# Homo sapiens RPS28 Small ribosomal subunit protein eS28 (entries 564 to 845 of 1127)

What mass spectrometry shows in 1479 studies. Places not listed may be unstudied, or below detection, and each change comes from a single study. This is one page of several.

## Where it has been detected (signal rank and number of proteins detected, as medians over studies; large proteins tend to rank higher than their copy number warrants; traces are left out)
- pancreatic neuroendocrine neoplasm [rank 1200 of 7000 (1 study)]
- NCI-H838 cells [rank 790 of 3100 (1 study)]
- iPSC-derived myoblasts [rank 1100 of 5700 (1 study)]
- 2102Ep cells [rank 800 of 3200 (1 study)]
- nasal epithelium ALI culture (Homo sapiens with Severe acute respiratory syndrome coronavirus 2) [rank 940 of 4300 (1 study)]
- pancreatic stroma [rank 640 of 2000 (1 study)]
- MRC-5 cells (Homo sapiens with Simian adenovirus Y25 with Severe acute respiratory syndrome coronavirus 2) [rank 1100 of 5900 (1 study)]
- 451Lu cells [rank 900 of 4000 (1 study)]
- bladder cancer cell lines [rank 1000 of 4900 (1 study)]
- bronchial epithelial cells (Homo sapiens with Severe acute respiratory syndrome coronavirus 2) [rank 1100 of 5400 (1 study)]
- Caco-2 cells [rank 1000 of 4900 (6 studies, 57 to 2300)]
- T2 cells [rank 990 of 4700 (1 study)]
- middle temporal gyrus [rank 820 of 3200 (1 study)]
- CHLA-266 cells [rank 760 of 2700 (1 study)]
- CHME3 cells [rank 900 of 3800 (1 study)]
- JSQ-3 cells [rank 840 of 3300 (1 study)]
- HEK293T cells (Homo sapiens with Severe acute respiratory syndrome coronavirus 2) [rank 1100 of 5200 (1 study)]
- HepaRG cells [rank 690 of 2200 (3 studies, 280 to 810)]
- nasal epithelium ALI culture [rank 970 of 4300 (1 study)]
- N/TERT-1 keratinocytes [rank 1200 of 6900 (1 study)]
- brain [rank 1000 of 4700 (5 studies, 140 to 1500)]
- colon organoids [rank 860 of 3300 (3 studies, 370 to 1500)]
- pancreatic ductal adenocarcinoma cells [rank 570 of 1400 (1 study)]
- neutrophils [rank 790 of 2800 (3 studies, 620 to 1500)]
- induced neurons [rank 1100 of 5900 (5 studies, 310 to 2800)]
- liver microtissues [rank 540 of 1300 (1 study)]
- acute myeloid leukemia cells [rank 980 of 4300 (1 study)]
- embryoid bodies [rank 1300 of 7200 (1 study)]
- hepatocyte-like cells [rank 860 of 3300 (1 study)]
- induced regulatory T cells [rank 900 of 3500 (1 study)]
- interventricular septum [rank 1100 of 5400 (1 study)]
- SK-MEL-28 cells [rank 1300 of 7000 (2 studies, 500 to 2000)]
- CD34+ bone marrow cells [rank 980 of 4100 (1 study)]
- metastatic pancreatic ductal adenocarcinoma tumor [rank 1300 of 7000 (1 study)]
- C-28/I2 cells [rank 960 of 3800 (1 study)]
- frontal cortex [rank 1000 of 4100 (3 studies, 250 to 2500)]
- MOLT-4 cells [rank 1200 of 5600 (2 studies, 670 to 1700)]
- 92-1 cells [rank 850 of 2900 (1 study)]
- urothelial cells (Homo sapiens with BK polyomavirus) [rank 1400 of 7500 (1 study)]
- A549 cells (Homo sapiens with Simian adenovirus Y25 with Severe acute respiratory syndrome coronavirus 2) [rank 1300 of 6400 (1 study)]
- coronary artery [rank 470 of 880 (1 study)]
- brainstem organoids [rank 870 of 3000 (1 study)]
- ovarian carcinoma [rank 1000 of 4400 (1 study)]
- LNCaP-abl cells [rank 690 of 1900 (1 study)]
- amnion [rank 730 of 2100 (1 study)]
- infrarenal aorta [rank 780 of 2300 (1 study)]
- thoracic aorta [rank 1300 of 6800 (1 study)]
- OMM2.3 cells [rank 930 of 3300 (1 study)]
- A431/CCKBR cells [rank 960 of 3500 (1 study)]
- NALM-6 cells [rank 1500 of 8100 (1 study)]
- organotypic epidermis [rank 1300 of 6700 (1 study)]
- valve interstitial cells [rank 1400 of 7600 (1 study)]
- macrophages [rank 980 of 3600 (2 studies, 830 to 1100)]
- HCA2 fibroblasts [rank 730 of 2000 (1 study)]
- pluripotent stem cell-derived neurons [rank 1000 of 4100 (1 study)]
- HFFF-TERT fibroblasts (Homo sapiens with human cytomegalovirus) [rank 1200 of 5800 (1 study)]
- OKF6/TERT1 cells [rank 1100 of 4100 (1 study)]
- triple-negative breast cancer cells [rank 790 of 2300 (1 study)]
- urinary bladder [rank 920 of 3100 (2 studies, 800 to 1000)]
- skull [rank 1100 of 4200 (2 studies, 800 to 1400)]
- SW1990 cells [rank 1400 of 7000 (1 study)]
- TEX cells [rank 1400 of 6800 (1 study)]
- substantia nigra [rank 1200 of 5000 (2 studies, 570 to 1800)]
- SNU-475 cells [rank 540 of 1000 (1 study)]
- patient-derived tumoroids [rank 1400 of 6600 (1 study)]
- temporal cortex [rank 1200 of 5300 (1 study)]
- urothelial cells [rank 1500 of 7500 (1 study)]
- T-ALL cells [rank 1200 of 4800 (2 studies, 100 to 2200)]
- MDA-MB-468 cells [rank 1300 of 5600 (5 studies, 560 to 3400)]
- hESC-derived organoids [rank 1400 of 7200 (1 study)]
- kidney tubules [rank 1200 of 5000 (1 study)]
- A549 cells (Homo sapiens with Human adenovirus C serotype 5) [rank 1300 of 5600 (1 study)]
- monocyte-derived dendritic cells [rank 800 of 2100 (1 study)]
- stem cell-derived islets [rank 1200 of 4700 (1 study)]
- glioma stem cells [rank 1600 of 8500 (2 studies, 230 to 3000)]
- glomerulus [rank 760 of 1800 (4 studies, 220 to 1100)]
- QH cells [rank 1000 of 3500 (1 study)]
- SiHa cells [rank 670 of 1400 (1 study)]
- BxPC-3 cells [rank 1000 of 3300 (3 studies, 380 to 1100)]
- DAOY cells [rank 1400 of 5900 (2 studies, 330 to 2400)]
- outer annulus fibrosus [rank 700 of 1500 (1 study)]
- epithelium overlying fibroblastic foci [rank 910 of 2500 (1 study)]
- Caco-2 cells (Homo sapiens with Severe acute respiratory syndrome coronavirus 2) [rank 1300 of 5100 (4 studies, 570 to 1800)]
- tear fluid and conjunctival cells [rank 600 of 1100 (1 study)]
- foreskin fibroblasts [rank 1000 of 3000 (3 studies, 330 to 1300)]
- placental villi [rank 1000 of 3200 (1 study)]
- myotubes [rank 930 of 2500 (3 studies, 400 to 1800)]
- peripheral blood mononuclear cells [rank 1500 of 6100 (4 studies, 110 to 3800)]
- transplanted colon organoids [rank 1300 of 4700 (1 study)]
- iPSC-derived neural stem cells [rank 720 of 1500 (1 study)]
- 293T cells (Homo sapiens with Severe acute respiratory syndrome coronavirus 2) [rank 1600 of 7600 (1 study)]
- GSC456 glioblastoma stem cells [rank 1600 of 7000 (1 study)]
- Ewing sarcoma xenograft tumors (Homo sapiens with Mus musculus) [rank 1400 of 5600 (1 study)]
- renal proximal tubular epithelial cells [rank 1600 of 7500 (1 study)]
- renal proximal tubular epithelial cells (Homo sapiens with BK polyomavirus) [rank 1700 of 7500 (1 study)]
- meninges [rank 1100 of 3100 (1 study)]
- fibroblasts (Homo sapiens with human cytomegalovirus) [rank 1600 of 6600 (1 study)]
- 1411H cells [rank 880 of 2100 (1 study)]
- OECM-1 cells [rank 1600 of 6700 (1 study)]
- small airway [rank 990 of 2600 (1 study)]
- fibroblastic foci [rank 860 of 2000 (2 studies, 200 to 1500)]
- pancreatic tumor [rank 1400 of 5100 (4 studies, 240 to 1800)]
- bile duct [rank 580 of 880 (1 study)]
- BPH1 cells [rank 780 of 1600 (1 study)]
- nasal secretions [rank 740 of 1400 (1 study)]
- sputum [rank 870 of 1900 (2 studies, 800 to 950)]
- follicular fluid [rank 620 of 980 (1 study)]
- sperm [rank 1400 of 5000 (5 studies, 940 to 4900)]
- gingival crevicular fluid [rank 600 of 880 (1 study)]
- A-498 cells [rank 1500 of 5300 (2 studies, 480 to 2500)]
- paraganglioma [rank 1200 of 3500 (1 study)]
- subcutaneous adipose tissue [rank 1300 of 3900 (2 studies, 1100 to 1500)]
- pancreatic tumor stroma [rank 890 of 1900 (1 study)]
- HFFF-TERT fibroblasts [rank 1700 of 6900 (2 studies, 1400 to 2000)]
- pancreatic duct-like organoids [rank 1500 of 5200 (2 studies, 1400 to 1600)]
- 3D intestinal model (Homo sapiens with Entamoeba histolytica) [rank 720 of 1200 (1 study)]
- K029A cells [rank 1600 of 6300 (1 study)]
- iPSC-derived neural stem cells (Homo sapiens with Dengue virus) [rank 790 of 1500 (1 study)]
- HFFF-TERT fibroblasts (Homo sapiens with Vaccinia virus) [rank 1700 of 6900 (2 studies, 1300 to 2100)]
- left atrium [rank 1500 of 5300 (1 study)]
- olfactory bulb [rank 1200 of 3300 (1 study)]
- cancer-associated fibroblasts [rank 1700 of 6700 (2 studies, 640 to 2700)]
- iPSC-derived cortical neurons [rank 1500 of 5500 (2 studies, 150 to 2900)]
- left ventricle [rank 1500 of 5000 (5 studies, 460 to 1900)]
- gingiva [rank 790 of 1400 (1 study)]
- A549-hACE2 cells [rank 1700 of 6700 (1 study)]
- UPMD2 cells [rank 1200 of 3200 (1 study)]
- NCH82 cells [rank 1100 of 2600 (1 study)]
- right atrium [rank 1500 of 5200 (2 studies, 1500 to 1600)]
- A549-hACE2 cells (Homo sapiens with Severe acute respiratory syndrome coronavirus 2) [rank 1700 of 6700 (1 study)]
- heart left ventricle [rank 1400 of 4300 (4 studies, 570 to 2300)]
- iPSC-derived neural stem cells (Homo sapiens with Zika virus) [rank 820 of 1500 (1 study)]
- honeycomb cyst airway [rank 1300 of 3500 (1 study)]
- Calu-3 cells (Homo sapiens with Severe acute respiratory syndrome coronavirus 2) [rank 1800 of 7400 (4 studies, 160 to 3500)]
- skeletal muscle fibers [rank 1100 of 2400 (5 studies, 780 to 1500)]
- alveoli [rank 810 of 1400 (1 study)]
- cerebral cortex [rank 1500 of 4600 (6 studies, 180 to 2500)]
- pericytes [rank 1700 of 6500 (1 study)]
- Huh7 cells (Homo sapiens with SARS coronavirus) [rank 1700 of 6500 (1 study)]
- 293T cells [rank 1600 of 5400 (2 studies)]
- B cells [rank 1500 of 4900 (2 studies, 310 to 2700)]
- low-grade serous ovarian carcinoma cell lines [rank 1600 of 5500 (1 study)]
- pelvis bone marrow [rank 1600 of 5500 (1 study)]
- C-33 A cells [rank 820 of 1400 (1 study)]
- liver spheroids [rank 1700 of 5900 (1 study)]
- U1 cells (Homo sapiens with Human immunodeficiency virus 1) [rank 1800 of 6400 (1 study)]
- CD4+CCR6+ T cells [rank 1600 of 5000 (1 study)]
- HFFF-TERT fibroblasts (Homo sapiens with Human betaherpesvirus 5) [rank 1900 of 7000 (2 studies, 1500 to 2300)]
- kidney cortex [rank 1300 of 3100 (3 studies, 190 to 1300)]
- cartilage chondrocytes [rank 1300 of 3100 (1 study)]
- prefrontal cortex [rank 1700 of 5100 (2 studies, 1100 to 2200)]
- HaCaT cells (Homo sapiens with Human alphaherpesvirus 1) [rank 1800 of 5800 (1 study)]
- upper respiratory tract swabs (Homo sapiens with Severe acute respiratory syndrome coronavirus 2) [rank 820 of 1200 (1 study)]
- intracellular in epithelial cells (Pseudomonas aeruginosa with Homo sapiens) [rank 1500 of 4200 (1 study)]
- naive pluripotent stem cells [rank 1500 of 4300 (1 study)]
- type 1 skeletal muscle fibers [rank 1000 of 1900 (1 study)]
- HK-2 cells (Homo sapiens with Severe acute respiratory syndrome coronavirus 2) [rank 1600 of 4300 (1 study)]
- lymph node [rank 1100 of 2000 (1 study)]
- mitral valve [rank 1300 of 3000 (1 study)]
- metastatic tumor [rank 1100 of 2100 (1 study)]
- uterine fluid [rank 1200 of 2400 (1 study)]
- SCaBER cells [rank 1800 of 5400 (1 study)]
- blood neutrophils [rank 1500 of 4000 (7 studies, 810 to 2300)]
- hippocampus [rank 1600 of 4200 (3 studies, 700 to 2400)]
- gastric tumor tissue immune cells [rank 990 of 1600 (1 study)]
- colon mucosa [rank 1400 of 3300 (3 studies, 1200 to 2100)]
- UPMM3 cells [rank 1400 of 3200 (1 study)]
- fibroblasts (Homo sapiens with Murine respirovirus) [rank 2100 of 7300 (1 study)]
- NCI-H1568 cells [rank 2100 of 7200 (1 study)]
- LNCaP AI cells [rank 2000 of 6700 (1 study)]
- ABC-1 cells [rank 1400 of 3300 (1 study)]
- mammary xenograft tumor (Homo sapiens with Mus musculus) [rank 2300 of 8100 (1 study)]
- placental villi (Homo sapiens with Zika virus) [rank 1400 of 3200 (1 study)]
- bronchoalveolar lavage fluid [rank 1200 of 2000 (1 study)]
- placenta barrier model [rank 2200 of 7000 (1 study)]
- tumor [rank 2000 of 6200 (1 study)]
- sonicate fluid [rank 1400 of 2700 (1 study)]
- gastric tumor tissue [rank 1000 of 1500 (1 study)]
- bone marrow stromal cells [rank 1400 of 2800 (2 studies, 920 to 1900)]
- brainstem [rank 1700 of 4000 (1 study)]
- mammary epithelial and breast cancer cell lines [rank 1800 of 4300 (1 study)]
- femoral artery [rank 1600 of 3600 (1 study)]
- MUTZ-3 cells [rank 1800 of 4200 (1 study)]
- stem cell-derived cerebral organoids [rank 2000 of 5600 (1 study)]
- GP2d cells [rank 2200 of 6200 (1 study)]
- Huh7 cells (Homo sapiens with Severe acute respiratory syndrome coronavirus 2) [rank 2100 of 5900 (2 studies, 1900 to 2400)]
- endothelial cells [rank 1800 of 4300 (1 study)]
- mural thrombus [rank 1200 of 1700 (1 study)]
- limbal epithelial stem cells [rank 1800 of 4100 (1 study)]
- dermal microvascular endothelial cells [rank 2300 of 6700 (2 studies, 510 to 4100)]
- KM12L4a cells [rank 2100 of 5600 (1 study)]
- RD cells (Homo sapiens with Enterovirus A71) [rank 1400 of 2600 (1 study)]
- RC-K8 cells [rank 2600 of 7800 (1 study)]
- craniopharyngioma [rank 1800 of 3600 (1 study)]
- RERF-LC-KJ cells [rank 1700 of 3300 (1 study)]
- glioblastoma stem cells [rank 1700 of 3400 (1 study)]
- thrombus [rank 1400 of 2300 (1 study)]
- cerebellum [rank 1800 of 3700 (2 studies, 1700 to 2000)]
- SNU-423 cells [rank 2400 of 6600 (1 study)]
- cortical organoids [rank 2100 of 4800 (5 studies, 510 to 2500)]
- cancer cell lines [rank 2500 of 6900 (2 studies, 1500 to 3400)]
- lymphoblastoid cells [rank 1800 of 3600 (2 studies, 1700 to 1900)]
- UPMM2 cells [rank 1700 of 3000 (1 study)]
- visceral adipose tissue [rank 1500 of 2400 (2 studies)]
- iPS cells [rank 1900 of 3800 (4 studies, 120 to 2400)]
- A673 cells [rank 2400 of 5900 (2 studies, 2400 to 2500)]
- urothelial tumor cells [rank 1900 of 3700 (1 study)]
- Panc 10.05 cells [rank 2300 of 5500 (1 study)]
- bone marrow mesenchymal stem cells [rank 2000 of 4000 (3 studies, 580 to 2900)]
- 3D bone model [rank 1800 of 3300 (1 study)]
- iPSC-derived cardioids [rank 2100 of 4600 (1 study)]
- stem cell-derived cardiomyocyte aggregates [rank 2000 of 4000 (1 study)]
- skin-derived mast cells [rank 2100 of 4100 (1 study)]
- proximal tubular epithelial cells [rank 2600 of 6400 (1 study)]
- 1BR3-hTERT cells [rank 2800 of 7400 (1 study)]
- 1321N1 cells [rank 3400 of 11000 (1 study)]
- urothelial tumoroids [rank 2100 of 3800 (1 study)]
- iris [rank 1800 of 2800 (1 study)]
- NCI-H929 cells [rank 3200 of 8500 (1 study)]
- internal thoracic artery endothelial cells [rank 1900 of 3000 (1 study)]
- white matter [rank 2100 of 3600 (3 studies, 1400 to 4100)]
- SK-N-SH cells (Homo sapiens with Severe acute respiratory syndrome coronavirus 2) [rank 2300 of 4600 (1 study)]
- SNU-C5 cells (Homo sapiens with Escherichia coli) [rank 3300 of 9100 (1 study)]
- mesangial cells [rank 2900 of 6800 (1 study)]
- fibroblasts (Homo sapiens with Human betaherpesvirus 5) [rank 2900 of 6900 (1 study)]
- SNU-C5 cells [rank 3100 of 8000 (1 study)]
- JJN-3 cells [rank 3200 of 8400 (1 study)]
- TIG-3 cells [rank 2900 of 6700 (1 study)]
- Patu-T cells [rank 1900 of 2800 (1 study)]
- premotor cortex [rank 2200 of 3700 (1 study)]
- MEL202 R625G-DEG cells [rank 3200 of 7900 (1 study)]
- cultured adipocytes [rank 2800 of 6000 (1 study)]
- giant cell tumor of bone cells [rank 3100 of 7000 (1 study)]
- OCI-Ly1 cells [rank 3300 of 7900 (1 study)]
- skin mast cells [rank 2000 of 2900 (1 study)]
- THP-1 macrophages (Homo sapiens with Vaccinia virus) [rank 3200 of 7200 (1 study)]
- retina [rank 2500 of 4100 (2 studies, 980 to 3900)]
- kidney tubulointerstitium [rank 3200 of 6800 (1 study)]
- osteoblasts [rank 3300 of 7100 (1 study)]
- osteosarcoma cells [rank 3300 of 7100 (1 study)]
- Hep3B2.1-7 cells [rank 3200 of 6600 (1 study)]
- retinal pigment epithelium [rank 3300 of 7100 (1 study)]
- HLE-B3 cells [rank 2700 of 4600 (1 study)]
- pleura [rank 3000 of 5500 (1 study)]
- Tig120 fibroblasts [rank 2400 of 3500 (1 study)]
- midbrain organoids [rank 2700 of 4400 (2 studies, 1300 to 4000)]
- iPSC-derived neural cells [rank 3800 of 8300 (1 study)]
- cervical squamous cell carcinoma cells [rank 3400 of 6300 (1 study)]
- AC16 cells (Homo sapiens with Severe acute respiratory syndrome coronavirus 2) [rank 2800 of 4400 (1 study)]
- temporal artery [rank 2900 of 4200 (1 study)]
- ovarian clear cell carcinoma cells [rank 3500 of 6100 (1 study)]
- MDA-MB-231-LM2 cells [rank 3400 of 5600 (1 study)]
- iPSC-derived neuronal cells [rank 4000 of 7600 (1 study)]
- synovial membrane [rank 4100 of 7000 (1 study)]
- testis [rank 3800 of 5700 (1 study)]
- MCF7 and T47D cells [rank 4300 of 7400 (1 study)]
- iPSC-derived retinal pigment epithelium [rank 4400 of 7600 (1 study)]
- cultured breast cell line [rank 4300 of 6900 (1 study)]
- LM2 cells [rank 4900 of 7100 (1 study)]

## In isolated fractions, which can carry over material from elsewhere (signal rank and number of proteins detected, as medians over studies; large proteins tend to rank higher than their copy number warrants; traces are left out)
- IMR-90 cells, insoluble fraction [rank 8 of 7300 (1 study)]
- HEK293F cells, sucrose cushion pellet [rank 25 of 2000 (1 study)]
- HEK293F cells, microsomes [rank 40 of 3500 (1 study)]
- iPSC-derived cardiac fibroblast matrix, decellularized extracellular matrix [rank 52 of 5700 (1 study)]
- MDA-MB-231 cells, cytosol [rank 50 of 4200 (1 study)]
- Huh7 cells, polysomes (Homo sapiens with Zika virus) [rank 24 of 960 (1 study)]
- AC16 cells, extracellular vesicles [rank 41 of 2000 (1 study)]
- MDA-MB-231 cells, membranes [rank 63 of 4300 (1 study)]
- HL-60 cells, nucleus [rank 44 of 1900 (1 study)]
- HEK293F cells, cytosol [rank 58 of 2900 (1 study)]
- Expi293F cells, ribosomes [rank 22 of 410 (1 study)]
- A549 cells, nucleus [rank 43 of 1500 (1 study)]
- neuroblastoma tumoroids, culture medium [rank 53 of 1200 (1 study)]
- Huh7 cells, polysomes [rank 49 of 990 (1 study)]
- foreskin fibroblasts, cytoplasm [rank 120 of 5900 (1 study)]
- Huh7 cells, polysomes (Homo sapiens with Poliovirus) [rank 55 of 990 (1 study)]
- Huh7 cells, polysomes (Homo sapiens with Dengue virus) [rank 52 of 880 (1 study)]
- MDA-MB-231 cells, nucleus [rank 120 of 4600 (1 study)]
- NGP cells, plasma membrane [rank 130 of 5500 (1 study)]
- mammary epithelial cells, ribosomes [rank 58 of 880 (1 study)]
- HEK293 cells, extracellular vesicles [rank 58 of 770 (1 study)]
- HEK293 cells, polysome fractions 9-10 [rank 110 of 2900 (1 study)]
- U2OS cells, nucleus [rank 85 of 1600 (1 study)]